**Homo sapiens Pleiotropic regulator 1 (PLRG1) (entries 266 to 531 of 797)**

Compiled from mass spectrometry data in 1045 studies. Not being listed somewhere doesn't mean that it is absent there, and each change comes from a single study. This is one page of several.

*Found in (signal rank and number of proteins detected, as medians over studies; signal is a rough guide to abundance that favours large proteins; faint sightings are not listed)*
  A375 cells [rank 1800 of 6000 (13 studies, middle half 1300 to 2400)]
  bone marrow mesenchymal stem cells [rank 1800 of 5500 (2 studies, 1600 to 2000)]
  SF188 cells [rank 1300 of 2800 (1 study)]
  Calu-3 cells [rank 2100 of 7400 (2 studies, 1200 to 2900)]
  22Rv1 cells [rank 1700 of 5100 (8 studies, middle half 1200 to 2300)]
  diffuse intrinsic pontine glioma cells [rank 1200 of 2600 (1 study)]
  CHME3 cells [rank 1500 of 3800 (1 study)]
  EBC-1 cells [rank 2000 of 7100 (1 study)]
  JHOC-5 cells [rank 2000 of 6900 (2 studies, 1200 to 2800)]
  LN-229 cells [rank 1300 of 2900 (1 study)]
  NCI-H2030 cells [rank 1800 of 5600 (2 studies, 1700 to 1900)]
  BJ-5ta cells [rank 1900 of 6400 (1 study)]
  IMR-90 cells [rank 2100 of 7500 (1 study)]
  SW480 cells [rank 2000 of 6700 (8 studies, middle half 1700 to 2200)]
  PC-3 cells [rank 1800 of 5800 (10 studies, middle half 1600 to 2500)]
  conventional CD4+ T cells [rank 1300 of 3000 (1 study)]
  SW480 and SW620 cells [rank 1500 of 3700 (1 study)]
  ARPE-19 cells [rank 2000 of 6600 (2 studies, 1600 to 2300)]
  activated CD4+ T cells [rank 1400 of 3400 (1 study)]
  cortical plate [rank 1200 of 2600 (1 study)]
  pericytes (Homo sapiens with Human immunodeficiency virus 1 with Severe acute respiratory syndrome coronavirus 2) [rank 2000 of 6500 (1 study)]
  neural stem cell spheroids [rank 1300 of 2600 (1 study)]
  A549-ACE2 cells (Homo sapiens with Severe acute respiratory syndrome coronavirus 2) [rank 1900 of 5700 (3 studies, 1400 to 2300)]
  pleura [rank 1800 of 5500 (1 study)]
  DLD-1 cells [rank 1500 of 3800 (9 studies, middle half 1300 to 2000)]
  MDA-MB-231 cells [rank 1700 of 4700 (34 studies, middle half 1200 to 2100)]
  HD-MB03 cells [rank 1600 of 4300 (2 studies, 1400 to 1800)]
  OVCAR-3 cells [rank 2300 of 8700 (2 studies, 1500 to 3000)]
  enteroids [rank 2000 of 6300 (1 study)]
  Flp-In 293 cells [rank 2200 of 7700 (1 study)]
  NCI-H1975 cells [rank 1800 of 5500 (2 studies, 1800 to 1900)]
  HFFF-TERT fibroblasts (Homo sapiens with human cytomegalovirus) [rank 1900 of 5800 (1 study)]
  regulatory T cells [rank 1400 of 3100 (1 study)]
  brainstem organoids [rank 1400 of 3000 (1 study)]
  tumor [rank 2000 of 6200 (1 study)]
  SW48 cells [rank 1500 of 3400 (1 study)]
  A549 cells (Homo sapiens with Human adenovirus C serotype 5) [rank 1900 of 5600 (1 study)]
  intermediate monocytes [rank 1600 of 4100 (1 study)]
  LP-1 cells [rank 2300 of 8100 (1 study)]
  pericytes (Homo sapiens with Severe acute respiratory syndrome coronavirus 2) [rank 2000 of 6500 (1 study)]
  H460 cells [rank 1700 of 4800 (2 studies, 1600 to 1900)]
  fibroblasts [rank 2100 of 6800 (5 studies, 1200 to 3000)]
  luminal progenitor cells [rank 1900 of 5800 (1 study)]
  T24 cells [rank 2200 of 7700 (2 studies, 1400 to 3000)]
  LNCaP cells [rank 2000 of 6000 (7 studies, 720 to 4400)]
  pancreatic stroma [rank 1100 of 2000 (1 study)]
  breast [rank 2000 of 5900 (1 study)]
  bronchial epithelial cells [rank 1900 of 5500 (1 study)]
  RD cells (Homo sapiens with Enterovirus A71) [rank 1300 of 2600 (1 study)]
  MCF-7 cells [rank 1900 of 5600 (24 studies, middle half 1700 to 2700)]
  retinal pigment epithelium [rank 2200 of 7100 (1 study)]
  H441 cells [rank 2200 of 7600 (3 studies, 2100 to 3000)]
  MEG-01 cells [rank 2200 of 7300 (2 studies, 2000 to 2400)]
  limbal epithelial stem cells [rank 1600 of 4100 (1 study)]
  CD8+ CAR-T cells [rank 2100 of 6400 (1 study)]
  H1792 cells [rank 1400 of 2900 (1 study)]
  pancreatic cancer cells [rank 2000 of 6300 (3 studies, 810 to 2600)]
  iPSC-derived cardiomyocytes [rank 2000 of 6100 (6 studies, 1200 to 3700)]
  RD cells [rank 2300 of 7700 (2 studies, 2200 to 2400)]
  induced regulatory T cells [rank 1500 of 3500 (1 study)]
  hTERT RPE-1 cells [rank 2200 of 7100 (3 studies, 2100 to 2300)]
  451Lu cells [rank 1600 of 4000 (1 study)]
  BeWo b30 cells [rank 1700 of 4000 (1 study)]
  SW1710 cells [rank 1300 of 2500 (1 study)]
  MCF10A cells [rank 2000 of 5600 (9 studies, middle half 1700 to 2200)]
  colon organoids [rank 2300 of 7500 (1 study)]
  Huh7 xenograft tumor (Homo sapiens with Mus musculus) [rank 1700 of 4400 (1 study)]
  foreskin fibroblasts [rank 2200 of 7200 (1 study)]
  143B cells [rank 1800 of 4500 (1 study)]
  HT-1080 cells [rank 1900 of 5000 (5 studies, 1300 to 2200)]
  NCI-H23 cells [rank 1900 of 5400 (2 studies, 1400 to 2500)]
  A549 cells (Homo sapiens with Influenza A virus) [rank 2200 of 7100 (4 studies, 1200 to 3300)]
  MKN cells [rank 1300 of 2200 (1 study)]
  BT-20 cells [rank 2100 of 6000 (2 studies, 1400 to 2700)]
  RH36 cells [rank 1700 of 4300 (1 study)]
  cancer-associated fibroblasts [rank 2200 of 6700 (2 studies, 1700 to 2700)]
  SiHa cells (Homo sapiens with Human papillomavirus type 16) [rank 1700 of 3900 (1 study)]
  iPSC-derived microglia [rank 2200 of 6700 (2 studies, 2000 to 2400)]
  KM12SM cells [rank 2200 of 6700 (1 study)]
  GSC456 glioblastoma stem cells [rank 2200 of 7000 (1 study)]
  THP-1 macrophages [rank 2000 of 5500 (6 studies, 1800 to 3100)]
  AML cells [rank 2100 of 5800 (4 studies, 1700 to 2400)]
  frontal lobe [rank 1500 of 3000 (1 study)]
  Caki-1 cells [rank 1600 of 3400 (1 study)]
  glioblastoma cells [rank 2200 of 6400 (5 studies, 1300 to 6700)]
  RPE1 cells [rank 1900 of 5100 (2 studies, 1400 to 2400)]
  Hs 578T cells [rank 2000 of 5600 (2 studies, 1600 to 2500)]
  GP2d cells [rank 2100 of 6200 (1 study)]
  umbilical cord blood [rank 1300 of 2200 (1 study)]
  LPS141 cells [rank 2200 of 6600 (1 study)]
  NT2 cells [rank 2100 of 6100 (2 studies, 1100 to 3200)]
  KM12 cells [rank 2000 of 5500 (2 studies, 1500 to 2500)]
  cerebral organoids [rank 2100 of 6100 (7 studies, 1200 to 3100)]
  HepG2 cells [rank 2100 of 6200 (19 studies, middle half 1600 to 2600)]
  pancreas [rank 2200 of 6300 (2 studies, 1800 to 2500)]
  iPSC-derived cardiac cells [rank 2300 of 6800 (1 study)]
  SK-MEL-2 cells [rank 2200 of 6600 (1 study)]
  Capan-2 cells [rank 1700 of 3700 (2 studies, 1600 to 1800)]
  HSMM-C3 cells [rank 1800 of 4100 (1 study)]
  BE(2)-C cells [rank 2400 of 7400 (1 study)]
  bronchial epithelial cells (Homo sapiens with Severe acute respiratory syndrome-related coronavirus) [rank 2000 of 5400 (1 study)]
  WM239A cells [rank 2300 of 7200 (1 study)]
  BT-549 cells [rank 2100 of 5900 (4 studies, 1600 to 2700)]
  SK-OV-3 cells [rank 1900 of 4800 (3 studies, 1600 to 3200)]
  A549 cells (Homo sapiens with Influenza B virus) [rank 2000 of 5300 (1 study)]
  NCI-H1650 cells [rank 1600 of 3300 (1 study)]
  HUVEC-CS cells [rank 2100 of 5900 (1 study)]
  HBLAK cells [rank 1400 of 2400 (1 study)]
  iPSC-derived astrocytes (Homo sapiens with JC polyomavirus) [rank 2400 of 7600 (1 study)]
  T cells [rank 1800 of 4400 (5 studies, 1400 to 2500)]
  dental pulp stem cells [rank 1800 of 4400 (1 study)]
  H4 cells [rank 2000 of 5100 (1 study)]
  A-498 cells [rank 2000 of 5300 (2 studies, 1800 to 2200)]
  SaOS-2 cells [rank 2100 of 5400 (2 studies, 1700 to 2400)]
  SK-BR-3 cells [rank 2100 of 5700 (2 studies, 1800 to 2500)]
  LGG275 astrocytoma cells [rank 2100 of 5300 (1 study)]
  SCC13 cells [rank 1900 of 4400 (1 study)]
  mesenchymal stem cells [rank 2300 of 6800 (3 studies, 1500 to 2600)]
  pluripotent stem cells [rank 2100 of 5600 (1 study)]
  OVCAR-8 cells [rank 2200 of 6000 (3 studies, 1100 to 2400)]
  glioblastoma stem cells [rank 1500 of 2900 (2 studies, 1200 to 1900)]
  BT12 cells [rank 1400 of 2400 (1 study)]
  CD4+CCR6+ T cells [rank 2000 of 5000 (1 study)]
  SUIT-2 cells [rank 1400 of 2500 (1 study)]
  colorectal cancer organoids [rank 2300 of 6300 (2 studies, 1400 to 3200)]
  lung tumor [rank 2000 of 4700 (3 studies, 1900 to 2900)]
  MCF7 and T47D cells [rank 2500 of 7400 (1 study)]
  choroid plexus organoids [rank 2300 of 6300 (1 study)]
  IMR-32 cells [rank 1600 of 3200 (1 study)]
  SK-HEP-1 cells [rank 1700 of 3600 (1 study)]
  HaCaT cells (Homo sapiens with Human alphaherpesvirus 1) [rank 2200 of 5800 (1 study)]
  head and neck squamous cell carcinoma tumor [rank 2800 of 9200 (1 study)]
  AMO-1 cells [rank 2100 of 5300 (1 study)]
  podocytes [rank 1600 of 2900 (1 study)]
  tonsil [rank 2000 of 5000 (1 study)]
  A549-ACE2 cells (Homo sapiens with Severe acute respiratory syndrome-related coronavirus) [rank 2200 of 5700 (1 study)]
  telencephalic organoids [rank 2200 of 5900 (1 study)]
  Caki-2 cells [rank 1700 of 3300 (1 study)]
  HSC-6 cells [rank 1600 of 3200 (1 study)]
  CD8+ T cells [rank 1500 of 2600 (1 study)]
  umbilical vein endothelial cells [rank 2200 of 5600 (4 studies, 1600 to 2800)]
  KM12C cells [rank 2400 of 6800 (1 study)]
  MM.1S cells [rank 2200 of 5600 (8 studies, middle half 1700 to 2900)]
  1BR3-hTERT cells [rank 2500 of 7400 (1 study)]
  midbrain organoids [rank 2300 of 6300 (1 study)]
  RPTEC/TERT1 cells [rank 1700 of 3300 (2 studies, 1300 to 2100)]
  colon cancer cells [rank 2300 of 6100 (1 study)]
  cultured adipocytes [rank 2300 of 6000 (1 study)]
  N/TERT keratinocytes [rank 2000 of 4700 (1 study)]
  breast cell lines [rank 1400 of 2300 (1 study)]
  VM-Cub-1 cells [rank 1400 of 2400 (1 study)]
  Caco-2 cells [rank 2100 of 5200 (5 studies, 1500 to 3800)]
  H4 neuroglioma cells [rank 1700 of 3500 (1 study)]
  peripheral blood mononuclear cells [rank 2300 of 6100 (4 studies, 1500 to 3100)]
  hepatic stellate cells [rank 2400 of 6400 (1 study)]
  MDA-MB-435 cells [rank 1300 of 2000 (1 study)]
  ChiPS4 cells [rank 1900 of 3900 (1 study)]
  AsPC-1 cells [rank 2200 of 5300 (2 studies, 1900 to 2500)]
  bronchial epithelial cells (Homo sapiens with Severe acute respiratory syndrome coronavirus 2) [rank 2200 of 5400 (1 study)]
  melanoma [rank 2600 of 7300 (3 studies, 2300 to 3100)]
  monocytes [rank 1800 of 3400 (2 studies, 1700 to 1800)]
  T47D cells [rank 2300 of 5600 (5 studies, 1700 to 2900)]
  microglia [rank 2600 of 7200 (1 study)]
  iPS cells [rank 1900 of 3800 (4 studies, 1800 to 2700)]
  blastocyst [rank 2300 of 5800 (1 study)]
  monocytes (Homo sapiens with Zika virus) [rank 1600 of 2800 (1 study)]
  fibroblasts (Homo sapiens with Murine respirovirus) [rank 2600 of 7300 (1 study)]
  lung [rank 2200 of 5300 (6 studies, 1100 to 3600)]
  UPMD2 cells [rank 1700 of 3200 (1 study)]
  valve interstitial cells [rank 2700 of 7600 (1 study)]
  NCH82 cells [rank 1600 of 2600 (1 study)]
  OECM-1 cells [rank 2500 of 6700 (1 study)]
  granulosa cells [rank 2100 of 4600 (3 studies, 1700 to 2900)]
  amniotic fluid cells [rank 1600 of 2700 (1 study)]
  pancreatic duct-like organoids [rank 2200 of 5200 (2 studies, 1700 to 2800)]
  kidney [rank 2100 of 4700 (2 studies, 1300 to 3000)]
  MelJuSo cells [rank 2200 of 5000 (2 studies, 1400 to 3000)]
  low-grade serous ovarian carcinoma cell lines [rank 2300 of 5500 (1 study)]
  HepAD38 cells [rank 2100 of 4400 (1 study)]
  HFFF2 cells [rank 2600 of 6700 (1 study)]
  A2780 cells [rank 2700 of 7300 (3 studies, 2200 to 3200)]
  prostate cancer organoids [rank 2700 of 7100 (1 study)]
  HGEK-16 gingival keratinocytes (Homo sapiens with Aggregatibacter actinomycetemcomitans) [rank 1800 of 3300 (1 study)]
  trophectoderm stem cells [rank 1700 of 3000 (1 study)]
  Ewing sarcoma xenograft tumors (Homo sapiens with Mus musculus) [rank 2400 of 5600 (1 study)]
  HFF-1 cells [rank 2700 of 7200 (2 studies, 1400 to 4000)]
  trophoblast stem cells [rank 2300 of 5200 (2 studies, 1700 to 2900)]
  HGEK-16 gingival keratinocytes (Homo sapiens with Aggregatibacter aphrophilus) [rank 1800 of 3300 (1 study)]
  pancreatic tumor epithelium [rank 1800 of 3200 (1 study)]
  HK-2 cells [rank 2200 of 4600 (2 studies, 1500 to 2900)]
  A549 cells (Homo sapiens with Severe acute respiratory syndrome coronavirus 2) [rank 2000 of 4100 (4 studies, 1800 to 3100)]
  pancreatic neuroendocrine neoplasm [rank 2700 of 7000 (1 study)]
  NUGC cells [rank 1500 of 2200 (1 study)]
  HGEK-16 gingival keratinocytes [rank 1800 of 3100 (1 study)]
  SK-N-BE(2)-C cells [rank 2200 of 4700 (1 study)]
  HCC1937 cells [rank 2100 of 4100 (1 study)]
  ACHN cells [rank 1900 of 3400 (1 study)]
  Panc-1 cells [rank 2600 of 6600 (5 studies, 1300 to 3100)]
  skin-derived mast cells [rank 2100 of 4100 (1 study)]
  monocyte-derived macrophages [rank 2300 of 5000 (6 studies, 1900 to 3500)]
  metastatic pancreatic ductal adenocarcinoma tumor [rank 2700 of 7000 (1 study)]
  Burkitt lymphoma tumor [rank 2300 of 4900 (1 study)]
  WI-38 cells [rank 1600 of 2500 (1 study)]
  OPM-2 cells [rank 3000 of 8100 (1 study)]
  coronary artery endothelial cells [rank 2300 of 4700 (3 studies, 1400 to 3000)]
  EA.hy926 cells [rank 2900 of 7900 (2 studies, 2700 to 3200)]
  CHLA-266 cells [rank 1700 of 2700 (1 study)]
  HGEK-16 gingival keratinocytes (Homo sapiens with Aggregatibacter aphrophilus with Aggregatibacter actinomycetemcomitans) [rank 1900 of 3300 (1 study)]
  triple-negative breast cancer cells [rank 1600 of 2300 (1 study)]
  BxPC-3 cells [rank 1900 of 3400 (2 studies)]
  2102Ep cells [rank 1900 of 3200 (1 study)]
  H1299 cells [rank 2800 of 7300 (3 studies, 2500 to 4900)]
  Huh1 cells [rank 2500 of 5900 (2 studies, 2400 to 2600)]
  LX-2 cells [rank 2800 of 7300 (2 studies, 2700 to 2900)]
  iPSC-derived retinal pigment epithelium [rank 2900 of 7600 (1 study)]
  HFFF-TERT fibroblasts (Homo sapiens with Vaccinia virus) [rank 2800 of 6900 (2 studies, 2000 to 3500)]
  iPSC-derived neurons [rank 2800 of 6800 (6 studies, 1200 to 3900)]
  NCI-H838 cells [rank 1900 of 3100 (1 study)]
  breast tumor [rank 2300 of 4600 (5 studies, 890 to 3100)]
  mammary epithelial and breast cancer cell lines [rank 2200 of 4300 (1 study)]
  H226 cells [rank 1900 of 3100 (1 study)]
  BEAS-2B cells [rank 2400 of 5200 (2 studies, 1800 to 3100)]
  BT-474 cells [rank 2600 of 5800 (4 studies, 2100 to 2900)]
  keratinocytes [rank 2200 of 4200 (3 studies, 1600 to 2200)]
  dermal microvascular endothelial cells [rank 2800 of 6700 (2 studies, 1900 to 3600)]
  UPMM3 cells [rank 1900 of 3200 (1 study)]
  HFFF-TERT fibroblasts [rank 2800 of 6900 (2 studies, 2300 to 3400)]
  fibroblasts (Homo sapiens with human cytomegalovirus) [rank 2800 of 6600 (1 study)]
  testis [rank 2600 of 5700 (1 study)]
  HEK293A cells [rank 2300 of 4400 (1 study)]
  blood neutrophils [rank 2300 of 4400 (4 studies, 1300 to 2900)]
  low-density neutrophils [rank 2000 of 3200 (1 study)]
  pelvis [rank 2600 of 5400 (1 study)]
  skull [rank 2300 of 4200 (2 studies, 1700 to 2800)]
  AC16 cells [rank 2800 of 6500 (2 studies, 2300 to 3400)]
  kidney tubulointerstitium [rank 2900 of 6800 (1 study)]
  pancreatic islets [rank 2400 of 4700 (3 studies, 2200 to 3100)]
  internal thoracic artery endothelial cells [rank 1900 of 3000 (1 study)]
  CD8+ T cell clones [rank 1900 of 2800 (1 study)]
  iPSC-derived dopaminergic neurons [rank 3300 of 8800 (1 study)]
  colon mucosa [rank 2400 of 4600 (2 studies, 2100 to 2700)]
  skin fibroblasts [rank 2400 of 4400 (7 studies, 1600 to 2900)]
  iPSC-derived endothelial cells [rank 2900 of 6700 (1 study)]
  bone marrow plasma cells [rank 2200 of 3900 (1 study)]
  H1975 cells [rank 2000 of 3000 (1 study)]
  bladder cancer cell lines [rank 2500 of 4900 (1 study)]
  EGI-1 cells [rank 2700 of 5800 (1 study)]
  SCC-25 cells [rank 2000 of 3300 (1 study)]
  hepatocytes [rank 2500 of 4800 (4 studies, 1800 to 2900)]
  HMEC-1 cells [rank 2100 of 3300 (1 study)]
  KGN cells [rank 2300 of 4100 (3 studies, 1900 to 3300)]
  HMy2.C1R cells [rank 3200 of 7700 (1 study)]
  urinary bladder [rank 2500 of 4600 (1 study)]
  THP-1 cells (Homo sapiens with Mycobacterium marinum) [rank 2000 of 3100 (1 study)]
  UPMM2 cells [rank 2000 of 3000 (1 study)]
  MRC-5 cells (Homo sapiens with Simian adenovirus Y25 with Severe acute respiratory syndrome coronavirus 2) [rank 2800 of 5900 (1 study)]
  low-grade serous ovarian cancer cells [rank 2100 of 3400 (1 study)]
  kidney organoids [rank 2300 of 3800 (2 studies, 2200 to 2300)]
  THP-1 macrophages (Homo sapiens with Vaccinia virus) [rank 3100 of 7200 (1 study)]
  A375R cells [rank 2800 of 5600 (1 study)]
  MRC-5 cells [rank 2500 of 4700 (2 studies, 2000 to 3000)]
  SW1463 cells [rank 3400 of 8600 (1 study)]
  AGS cells [rank 2700 of 5300 (3 studies, 2600 to 2700)]
  mature monocyte-derived dendritic cells (Homo sapiens with human herpesvirus 2) [rank 2300 of 3800 (1 study)]
  SCaBER cells [rank 2700 of 5400 (1 study)]
  exocrine pancreas [rank 3000 of 6700 (1 study)]